== spmT (Sphingomyelinase) in Mycobacterium tuberculosis ==

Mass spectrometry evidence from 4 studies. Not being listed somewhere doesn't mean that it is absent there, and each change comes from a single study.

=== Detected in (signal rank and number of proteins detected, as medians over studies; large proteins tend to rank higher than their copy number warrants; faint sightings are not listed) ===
• cultured cells: #1100 of 2300 (2 studies)

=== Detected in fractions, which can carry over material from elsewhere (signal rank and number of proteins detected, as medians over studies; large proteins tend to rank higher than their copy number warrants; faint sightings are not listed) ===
• cultured cells, culture medium: #49 of 730 (1 study)

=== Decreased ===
• corramycin (0.125x MIC, 5 d) vs DMSO — Mycobacterium tuberculosis H37Ra cells grown in 7H9 medium with OADC — 2.5× (n=4)
• acid stress pH 4.5 vs pH 6.5 — culture filtrate of Mycobacterium tuberculosis clinical isolate S169 cultures — 5.2× (n=3)